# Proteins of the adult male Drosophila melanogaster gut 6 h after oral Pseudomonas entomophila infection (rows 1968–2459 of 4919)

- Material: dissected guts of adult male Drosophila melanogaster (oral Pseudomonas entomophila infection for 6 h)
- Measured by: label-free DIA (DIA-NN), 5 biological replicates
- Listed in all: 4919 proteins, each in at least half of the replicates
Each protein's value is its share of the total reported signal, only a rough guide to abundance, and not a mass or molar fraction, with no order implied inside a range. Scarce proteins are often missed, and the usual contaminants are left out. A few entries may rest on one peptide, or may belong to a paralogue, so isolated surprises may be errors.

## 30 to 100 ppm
10737 (Uncharacterized protein, isoform T); Acph-1 (Acid phosphatase 1, isoform B); Actbeta (Inhibin beta chain); Adck5 (AarF domain containing kinase 5, isoform A); Adk2 (Adenosine kinase); AGO1 (Argonaute-1, isoform A); AGO2 (Protein argonaute-2); Agxt (Alanine--glyoxylate aminotransferase); AIMP3 (AaRS-interacting multifunctional protein 3); Ak1 (Adenylate kinase 1); alph (Alphabet, isoform E); Amacr (Alpha-methylacyl-CoA racemase, isoform A).
anne (Cation-transporting ATPase); anon-WO0107627.3 (RE46159p); anon-WO0172774.138 (GM09977p); Anp32a (Acidic leucine-rich nuclear phosphoprotein 32 family member A); arm (Armadillo segment polarity protein); Arpc3B (Actin-related protein 2/3 complex subunit 3); Art1 (Arginine methyltransferase 1); arx (Gametocyte-specific factor 1 homolog); AsnRS-m (Asparagine--tRNA ligase); Atg18a (WD repeat domain phosphoinositide-interacting protein 2); Atg5 (Autophagy protein 5); axo (Axotactin).
Baldspot (Very long chain fatty acid elongase 6); bark (Protein bark beetle); BcDNA:GH22993 (Elongation of very long chain fatty acids protein); BcDNA:HL07910 (RNA helicase); BcDNA:LD24586 (Ribosome biogenesis regulatory protein); BcDNA:RE07994 (Nucleolar protein 16); BcDNA:RE30346 (Uncharacterized protein, isoform C); BcDNA:RE33866 (ATP synthase F1 subunit epsilon); BcDNA:RE63412 (E2 ubiquitin-conjugating enzyme); bcn92 (LYR motif-containing protein 4 homolog); beg (Probable malonyl-CoA-acyl carrier protein transacylase, mitochondrial); Bet3 (Trafficking protein particle complex subunit).
BG:DS00797.2 (Glucose-6-phosphate 1-epimerase); BicD (Protein bicaudal D); BP1079 (GEO11132p1); Brr2 (U5 small nuclear ribonucleoprotein 200 kDa helicase); bsk (Stress-activated protein kinase JNK); Caf1-180 (Chromatin assembly factor 1, p180 subunit); Caf1-55 (Chromatin assembly factor 1 p55 subunit); carboxypeptidase b1 (RE13502p); Ccdc56 (Cytochrome c oxidase assembly factor 3, mitochondrial); CD98hc (Alpha-glucosidase); Cdlc2/ctp (Dynein light chain 2, cytoplasmic); Ced-12 (Ced-12).
cg (Combgap, isoform L); CG10038 (FAM172 family protein homolog CG10038); CG1161 (Uncharacterized protein CG1161); CG12084 (Protein zer-1 homolog); CG1218 (Histone PARylation factor 1-like); cg12288 (RRM domain-containing protein); cg1316 (RE70333p); CG15014 (THUMP domain-containing protein 1 homolog); CG15684 (Oxysterol-binding protein); CG1598 (ATPase ASNA1 homolog); CG17093 (GH11711p); CG17683 (Probable cytosolic Fe-S cluster assembly factor CG17683).
CG1961 (apyrase); CG2159 (GH16843p); CG32920 (RE23139p1); CG43427 (Uncharacterized protein CG43427); CG4968 (Ubiquitin thioesterase otubain-like); CG5356 (U6 snRNA-associated Sm-like protein LSm4); CG6183 (GH09427p); CG6724 (Ribosome biogenesis protein WDR12 homolog); CG7090 (FI06485p); CG7489 (TIL domain-containing protein); CG7601 (Dehydrogenase/reductase SDR family protein 7-like); CG8399 (Putative ferric-chelate reductase 1 homolog).
CG8446-RE (FI15274p1); CG8858 (Proteasome-associated protein ECM29 homolog); cib (Ciboulot, isoform A); cin (Molybdenum cofactor synthesis protein cinnamon); Ciz1 (Ciz1 zinc finger protein, isoform A); CkIIbeta (Casein kinase II subunit beta); Clbn (Ribosome quality control complex subunit NEMF homolog); CLIP-190 (Restin homolog); Cln3 (Battenin); cno (Canoe, isoform E); CNPYb (Canopy b); comt/Nsf2 (Vesicle-fusing ATPase 1).
Coq5 (2-methoxy-6-polyprenyl-1,4-benzoquinol methylase, mitochondrial); Cpsf6 (Cleavage and polyadenylation specificity factor subunit 6); Crag (DENN domain-containing protein Crag); Crk (Adapter molecule Crk); CRMP (Collapsin response mediator protein); CROT (Carnitine O-octanoyltransferase, isoform A); Cse1 (Exportin-2); CSN3 (COP9 signalosome complex subunit 3); CSN4 (COP9 signalosome complex subunit 4); CT21241 (FI21454p1); Cyp12b2 (Probable cytochrome P450 12b2, mitochondrial); Cyp6t1 (Probable cytochrome P450 6t1).
Cyp9c1 (Cytochrome P450 9c1); Cyp9h1 (Probable cytochrome P450 9h1); Cyt-b5-r (Cytochrome b5-related protein); Daao2 (D-amino acid oxidase 2, isoform A); Damm (Daydream); DCTN5-p25 (Dynactin 5, p25 subunit); Dd (CTD nuclear envelope phosphatase 1 homolog); DENR (Density-regulated protein homolog); Dg (Dystroglycan 1); dia (Protein diaphanous); Dif (Dorsal-related immunity factor Dif); Dis3 (Dis3, isoform A).
dj-1beta (Protein dj-1beta); dl (Embryonic polarity protein dorsal); Dmel\CG10333 (RNA helicase); Dmel\CG10344 (Palmitoyltransferase); Dmel\CG10413 (Solute carrier family 12 member 9); Dmel\CG10660 (RE46702p); Dmel\CG11414 (RING-type E3 ubiquitin transferase); Dmel\CG11474 (Sugar phosphate phosphatase); Dmel\CG11655 (RH04535p); Dmel\CG11891 (AT27361p); Dmel\CG12279 (Sulfurtransferase); Dmel\CG12355 (Uncharacterized protein, isoform B).
Dmel\CG1246 (RE02644p); Dmel\CG12560 (IP09231p); Dmel\CG12567 (LD01937p); Dmel\CG12693 (Uncharacterized protein); Dmel\CG12746 (RE23632p); Dmel\CG12814 (Uncharacterized protein, isoform E); Dmel\CG12868 (IP04230p); Dmel\CG12910 (Glycosyltransferase family 92 protein); Dmel\CG12935 (LD08826p); Dmel\CG13309 (Chitin-binding type-2 domain-containing protein); Dmel\CG1407 (Palmitoyltransferase); Dmel\CG14411 (FI17948p1).
Dmel\CG14820 (Zinc carboxypeptidase A 1); Dmel\CG14985 (FI11682p); Dmel\CG15117 (Beta-glucuronidase); Dmel\CG15814 (FI05221p); Dmel\CG1674 (Uncharacterized protein, isoform L); Dmel\CG17121 (RH48101p); Dmel\CG17168 (RE68879p); Dmel\CG18180 (Peptidase S1 domain-containing protein); Dmel\CG18327 (Uncharacterized protein, isoform A); Dmel\CG18585 (Zinc carboxypeptidase A 1); Dmel\CG1983 (Pyridoxal phosphate homeostasis protein); Dmel\CG2063 (LP07727p).
Dmel\CG2519 (LD36006p); Dmel\CG30269 (Uncharacterized protein, isoform A); Dmel\CG3091 (RH61816p); Dmel\CG31195 (MIP05539p); Dmel\CG31937 (IP05441p); Dmel\CG32023 (GEO10720p1); Dmel\CG33635 (Vesicle transport protein); Dmel\CG3436 (U5 small nuclear ribonucleoprotein 40 kDa protein); Dmel\CG3534 (Xylulose kinase); Dmel\CG3702 (LP05054p); Dmel\CG3739 (Serine protease K12H4.7); Dmel\CG3803 (RE54691p).
Dmel\CG3860 (Oxysterol-binding protein); Dmel\CG42376 (GH09380p1); Dmel\CG4287 (GH08991p); Dmel\CG43788 (Uncharacterized protein); Dmel\CG4594 (Enoyl-CoA delta isomerase 1, mitochondrial); Dmel\CG4658 (RE10231p); Dmel\CG4839 (cGMP-dependent protein kinase); Dmel\CG4849 (116 kDa U5 small nuclear ribonucleoprotein component); Dmel\CG5068 (Protein phosphatase methylesterase 1); Dmel\CG5162 (FI01450p); Dmel\CG5381 (Uncharacterized protein, isoform A); Dmel\CG5611 (IP11341p).
Dmel\CG5767 (DUF725 domain-containing protein); Dmel\CG6567 (Palmitoyl-protein hydrolase); Dmel\CG6602 (Uncharacterized protein); Dmel\CG6766 (Endoplasmic reticulum lectin 1); Dmel\CG6983 (Adipose-secreted signaling protein); Dmel\CG7025 (Peptidase_M14 domain-containing protein); Dmel\CG7054 (GH14779p); Dmel\CG7632 (SD17025p); Dmel\CG7737 (Uncharacterized protein, isoform B); Dmel\CG8043 (GH14121p); Dmel\CG8080 (NAD kinase 2, mitochondrial); Dmel\CG8187 (LD35843p).
Dmel\CG8323 (RE38146p); Dmel\CG8507 (LD29322p); Dmel\CG8531 (LD27406p); Dmel\CG8560 (GH20109p); Dmel\CG8785 (GH04538p); Dmel\CG9084 (Phospholipid scramblase); Dmel\CG9360 (RH17287p); Dmel\CG9903 (P3 protein); Dmel\CG9993 (Uncharacterized protein); Dme_CG7627 (Multidrug resistance protein 5, isoform E); DnaJ-1 (DnaJ protein homolog 1); DNaseII (Deoxyribonuclease II).
dnc (3',5'-cyclic-AMP phosphodiesterase, isoform I); dod (Putative peptidyl-prolyl cis-trans isomerase dodo); dre4 (FACT complex subunit spt16); drk (Growth factor receptor-bound protein 2); drn (Doctor no, isoform B); DS05899.7 (Uncharacterized protein, isoform B); Dsp1 (High mobility group protein DSP1); Eb1 (Eb1, isoform F); ebi (F-box-like/WD repeat-containing protein ebi); Ect3 (Beta-galactosidase); EG:BACH48C10.5 (Uncharacterized protein, isoform F); EG:BACR7A4.13 (EG:BACR7A4.13 protein).
eIF1 (Eukaryotic translation initiation factor eIF1); eIF2Balpha (eIF-2B GDP-GTP exchange factor subunit alpha); eIF2Bbeta (EG:100G10.3 protein); eIF2Bepsilon (eIF-2B GDP-GTP exchange factor subunit epsilon); eIF3k (Eukaryotic translation initiation factor 3 subunit K); EloC (Elongin-C); Elp2 (Elongator complex protein 2); Elp6 (Elongator complex protein 6); emb (Exportin-1); EMC3 (ER membrane protein complex subunit 3); EMC6 (ER membrane protein complex subunit 6); EP(2)2054 (RNA helicase).
Eps-15 (Epidermal growth factor receptor pathway substrate clone 15, isoform A); epsilonCOP (Coatomer subunit epsilon); ERp44 (Endoplasmic reticulum protein 44, isoform A); Exo84 (Exocyst complex component 8); faf (Probable ubiquitin carboxyl-terminal hydrolase FAF); fand (Pre-mRNA-splicing factor syf1 homolog); fax (Failed axon connections); FBgn 33734 (LD23856p); Fis1 (Mitochondrial fission 1 protein); Fitm2 (Acyl-coenzyme A diphosphatase FITM2); flw (Serine/threonine-protein phosphatase beta isoform); Fntb (Protein farnesyltransferase subunit beta).
for (cGMP-dependent protein kinase, isozyme 2 forms cD4/T1/T3A/T3B); fwe (Calcium channel flower); GAA1 (Glycosylphosphatidylinositol anchor attachment 1); gammaSnap1 (Gamma-soluble NSF attachment protein); gatA (Glutamyl-tRNA(Gln) amidotransferase subunit A) from Pseudomonas entomophila; Gba1b (Glucosylceramidase); Ge-1 (Enhancer of mRNA-decapping protein 4 homolog); glpK (Glycerol kinase) from Pseudomonas entomophila; GM130 (Golgi matrix protein 130 kD); Gmppa (Mannose-1-phosphate guanylyltransferase regulatory subunit alpha); Gnpat (Dihydroxyacetone phosphate acyltransferase, isoform C); goe (Protein gone early).
Golgin245 (Golgin-245); Graf (Rho GTPase-activating protein Graf); Grasp65 (Grasp65); groES (Co-chaperonin GroES) from Pseudomonas entomophila; GstE13 (Glutathione S transferase E13, isoform A); GstO2 (Glutathione S transferase O2, isoform A); Gyg (Glycogenin, isoform E); Hao (FMN hydroxy acid dehydrogenase domain-containing protein); Herc4 (HECT and RLD domain containing E3 ubiquitin ligase 4, isoform C); hfp (Poly(U)-binding-splicing factor hfp); hisG (ATP phosphoribosyltransferase) from Pseudomonas entomophila; hmgA (Homogentisate 1,2-dioxygenase) from Pseudomonas entomophila.
Hmgs (Hydroxymethylglutaryl-CoA synthase); hoip (NHP2-like protein 1 homolog); hook (Protein hook); how (Protein held out wings); Hsc70-1 (Heat shock 70 kDa protein cognate 1); Hsc70-2 (Heat shock 70 kDa protein cognate 2); hslU (ATP-dependent protease ATPase subunit HslU) from Pseudomonas entomophila; hslV (ATP-dependent protease subunit HslV) from Pseudomonas entomophila; Hydr1 (Alpha/beta hydrolase 1, isoform A); hzg (Phosphatase Herzog); ics (Icarus, isoform A); indra (Zinc finger protein indra).
Inx7 (Innexin inx7); Irk2 (Inwardly rectifying potassium channel 2, isoform D); Jhbp7 (Juvenile hormone binding protein 7); Khc-73 (Kinesin heavy chain 73, isoform E); Lamp1 (Lysosome-associated membrane glycoprotein 5); Larp4B (La-related protein Larp4B); leuS (Leucine--tRNA ligase) from Pseudomonas entomophila; Lfg (AT21555p); LKRSDH (Lysine ketoglutarate reductase/saccharopine dehydrogenase, isoform A); Lnpk (Endoplasmic reticulum junction formation protein lunapark); loopin-1 (Cytosol aminopeptidase); lptD (LPS-assembly protein LptD) from Pseudomonas entomophila.
lva (Protein lava lamp); Mal-B2 (Alpha-glucosidase); MAN1 (Inner nuclear membrane protein Man1); Manf (Mesencephalic astrocyte-derived neurotrophic factor homolog); MAP1A (Methionine aminopeptidase); mask (Ankyrin repeat and KH domain-containing protein mask); mbc (Myoblast city, isoform B); mfrn (Mitoferrin); MFS14 (Putative inorganic phosphate cotransporter); Mi-2 (Chromodomain-helicase-DNA-binding protein Mi-2 homolog); MICAL-like (LD45758p); mip120 (Protein lin-54 homolog).
mip130 (LD07342p); mle (Dosage compensation regulator mle); Mmp1 (Matrix metalloproteinase 1, isoform C); mon2 (Protein MON2 homolog); mora (Cysteine and histidine-rich domain-containing protein morgana); mRpL10 (Large ribosomal subunit protein uL10m); mRpL14 (60S ribosomal protein L23); mRpL19 (Large ribosomal subunit protein bL19m); mRpL23 (Large ribosomal subunit protein uL23m); mRpL24 (Large ribosomal subunit protein uL24m); mRpL30 (39S ribosomal protein L30, mitochondrial); mRpL4 (Large ribosomal subunit protein uL4m).
mRpL44 (Mitochondrial ribosomal protein L44); mRpL53 (Mitochondrial ribosomal protein L53); mRpS10 (Small ribosomal subunit protein uS10m); mRpS14 (28S ribosomal protein S14, mitochondrial); mRpS22 (GH07821p); mRpS26 (Small ribosomal subunit protein mS26); mRpS29 (Small ribosomal subunit protein mS29); mRpS30 (GH05406p); mRpS31 (28S ribosomal protein S31, mitochondrial); mRpS34 (Mitochondrial ribosomal protein S34); mRpS7 (Small ribosomal subunit protein uS7m); mRpS9 (Mitochondrial ribosomal protein S9).
mrva (Lysosomal dipeptide transporter MFSD1); mt:ND5 (NADH-ubiquinone oxidoreductase chain 5); mtgo (Miles to go, isoform E); Mthfs (5-formyltetrahydrofolate cyclo-ligase); mthl14 (Probable G-protein coupled receptor Mth-like 14); MYPT-75D (LD46604p); Nadsyn (Glutamine-dependent NAD(+) synthetase); Nak (Numb-associated kinase, isoform A); NaPi-T (Na[+]-dependent inorganic phosphate cotransporter, isoform A); Nazo (Protein Nazo); nclb (Periodic tryptophan protein 1 homolog); ND-ASHI (NADH dehydrogenase [ubiquinone] 1 beta subcomplex subunit 8, mitochondrial).
ND-B18 (NADH dehydrogenase [ubiquinone] 1 beta subcomplex subunit 7); ND-SGDH (NADH dehydrogenase [ubiquinone] 1 beta subcomplex subunit 5, mitochondrial); NdufA3 (NADH dehydrogenase [ubiquinone] 1 alpha subcomplex subunit 3); Nha1 (Na[+]/H[+] hydrogen antiporter 1, isoform A); Nhe2 (Sodium/hydrogen exchanger); NimB2 (HL01444p); Nnp-1 (Ribosomal RNA processing protein 1 homolog); NO66 (Bifunctional lysine-specific demethylase and histidyl-hydroxylase NO66); Nop10 (H/ACA ribonucleoprotein complex subunit 3); Npc2a (NPC intracellular cholesterol transporter 2 homolog a); Nph (GEO09167p1); Nplp2 (Neuropeptide-like 2).
Nrd1 (FI23714p1); nrm (Neuromusculin, isoform E); nrv3 (Nervana 3, isoform E); numb (Protein numb); nuoA (NADH-quinone oxidoreductase subunit A) from Pseudomonas entomophila; Nup93-1 (Nuclear pore complex protein Nup93-1); Nup98-96 (Nuclear pore complex protein Nup98-Nup96); Oadh (Probable 2-oxoadipate dehydrogenase complex component E1 homolog); obe (Obelus); ocn (Sex-regulated protein janus-B); p47 (NSFL1 cofactor p47); P5cr (Pyrroline-5-carboxylate reductase).
pain (Transient receptor potential cation channel protein painless); pckA (Phosphoenolpyruvate carboxykinase (ATP)) from Pseudomonas entomophila; Pdcd4 (Programmed cell death protein 4); pdgy (Luciferin 4-monooxygenase); peng (Protein penguin); Pgam5 (Serine/threonine-protein phosphatase Pgam5, mitochondrial); Pgm2a (Phosphoglucomutase 2a); Pi4KIIalpha (Phosphatidylinositol 4-kinase type 2); Pi4KIIIalpha (1-phosphatidylinositol 4-kinase); PIG-S (Phosphatidylinositol glycan anchor biosynthesis class S); PIG-T (Phosphatidylinositol glycan anchor biosynthesis class T); PIG-U (LD37974p).
pins (LD33695p); Pisd (Phosphatidylserine decarboxylase proenzyme, mitochondrial); Pka-R1 (cAMP-dependent protein kinase type I regulatory subunit); Plc21C (1-phosphatidylinositol 4,5-bisphosphate phosphodiesterase classes I and II); PlexA (Plexin A, isoform A); pod1 (Coronin); Ppox (Protoporphyrinogen oxidase); PPP4R2r (Serine/threonine-protein phosphatase 4 regulatory subunit 2); PpV (Serine/threonine-protein phosphatase 6 catalytic subunit); prc (Pericardin); Pripl4 (Uncharacterized protein, isoform C); ProtA (Protamine A, isoform A).
Prp3 (Precursor RNA processing 3, isoform A); Prp39 (Pre-mRNA-processing factor 39); Prp8 (Pre-mRNA processing factor 8); PSEEN0423 (UPF0229 protein PSEEN0423) from Pseudomonas entomophila; Psi (P-element somatic inhibitor, isoform C); psidin (Phagocyte signaling-impaired protein); Pss (Phosphatidylserine synthase); purC (Phosphoribosylaminoimidazole-succinocarboxamide synthase) from Pseudomonas entomophila; Pym (Partner of Y14 and mago); pyrC (Dihydroorotase) from Pseudomonas entomophila; r (Multifunctional protein r); Rab32 (Rab32, isoform B).
Rab8 (LD44762p); RagA-B (GH04846p); RanGAP (Ran GTPase-activating protein); raptor (Raptor, isoform B); ras (Inosine-5'-monophosphate dehydrogenase); Rat1 (5'-3' exoribonuclease 2 homolog); rdgC (Recombination-associated protein RdgC) from Pseudomonas entomophila; Rfc37 (Replication factor C subunit 2); rg (Neurobeachin); RhoGAP18B (Rho GTPase activating protein at 18B, isoform C); RhoGAP68F (Rho GTPase-activating protein 68F); RhoGAP92B (Rho GTPase-activating protein 92B).
Rme-8 (Receptor mediated endocytosis 8, isoform A); RnpS1 (LD23870p); Rox8 (FI04408p); rplI (Large ribosomal subunit protein bL9) from Pseudomonas entomophila; rpmF (Large ribosomal subunit protein bL32) from Pseudomonas entomophila; Rrp5 (rRNA biogenesis protein RRP5); S-Lap4 (Cytosol aminopeptidase); S-Lap7 (Cytosol aminopeptidase); S6k (Ribosomal protein S6 kinase); sals (Sarcomere length short, isoform B); Sat (SD26038p); scat (Vacuolar protein sorting-associated protein 54).
Scp1 (GH15296p); scpr-C (Venom allergen-1); Sec5 (Exocyst complex component 2); SEC61G1/Sec61gamma (Protein transport protein Sec61 gamma-1 subunit); secA (Protein translocase subunit SecA) from Pseudomonas entomophila; Seipin (Seipin); Set (Protein SET); SF1 (Branchpoint-bridging protein); Sf3a1 (Splicing factor 3A subunit 1); Sf3b1 (Splicing factor 3b subunit 1, isoform A); Sf3b2 (LD45152p); Sf3b3 (Splicing factor 3B subunit 3).
sfl (Bifunctional heparan sulfate N-deacetylase/N-sulfotransferase); Sgt1 (CG9617 protein); shg (DE-cadherin); Sip1 (GH04176p); Sk1 (sphingosine kinase); sky (GTPase-activating protein skywalker); slf (HL04814p); slgA (Proline dehydrogenase 1, mitochondrial); Slh (Protein sly1 homolog); Slik (Sterile20-like kinase, isoform B); SLIRP1 (GEO13361p1); Sms (Spermine synthase, isoform D).
Smvt (FI02923p); sni (LD36273p); Snx3 (Sorting nexin-3); Sod3 (Extracellular superoxide dismutase [Cu-Zn]); Spg7 (Paraplegin, isoform A); Spn38F (Serpin 38F, isoform A); Spn43Ab (FI01422p); Spt-I (Serine palmitoyltransferase 1); Spt5 (Transcription elongation factor SPT5); Sptr (Sepiapterin reductase); Src42A (Tyrosine-protein kinase Src42A); Srp19 (Signal recognition particle 19 kDa protein).
Srp54 (LD29830p); Srp9 (Signal recognition particle 9 kDa protein); SRPK (SR protein kinase, isoform E); Srrm1 (Serine/arginine repetitive matrix protein 1); Ssk (Protein snakeskin); Ssrp (FACT complex subunit Ssrp1); Strump (WASH complex subunit homolog 5); Svip (Uncharacterized protein, isoform A); Swip-1 (EF-hand domain-containing protein D2 homolog); swm (Zinc finger protein swm); Syx7 (LD23667p); T3dh (Probable hydroxyacid-oxoacid transhydrogenase, mitochondrial).
Tailor (Terminal uridylyltransferase Tailor); tank (IP13216p); Taz (Tafazzin); Tcs6 (L antigen family member 3); Tdc1 (FI02861p); Tim14 (Mitochondrial import inner membrane translocase subunit TIM14); Tim17b (Translocase of the inner mitochondrial membrane 17b, isoform A); Tim8 (Mitochondrial import inner membrane translocase subunit Tim8); TM9SF3 (Transmembrane 9 superfamily member); Tnpo-SR (Transportin-3); Trabd (RE12073p); Traf6 (GH01161p).
TrpRS-m (Tryptophan--tRNA ligase); Trs23 (Trafficking protein particle complex subunit); tsaD (tRNA N6-adenosine threonylcarbamoyltransferase) from Pseudomonas entomophila; Ttc7 (Tetratricopeptide repeat domain 7, isoform A); tud (Protein tudor); tws (Protein phosphatase PP2A 55 kDa regulatory subunit); Uba5 (Ubiquitin-like modifier-activating enzyme 5); Ubr1 (E3 ubiquitin-protein ligase UBR1); Ugt302E1 (UDP-glucuronosyltransferase); Ugt305A1 (UDP-glycosyltransferase family 305 member A1, isoform A); unc-45 (FI21225p1); UQCR-11 (Cytochrome b-c1 complex subunit 6).
Usp10 (Ubiquitinyl hydrolase 1); vnc (N-terminal amino-acid N(alpha)-acetyltransferase NatA); Vps24 (GH14561p); Vps26 (Vacuolar protein sorting-associated protein 26); Vps45 (Vacuolar protein sorting-associated protein 45); Vrp1 (Verprolin 1, isoform G); woc (Without children, isoform B); Ykt6 (LD34211p); zetaCOP (Coatomer subunit zeta); Zip48C (CG13189 protein); zipA (Cell division protein ZipA) from Pseudomonas entomophila; ZnT63C (Zinc transporter 63C, isoform F).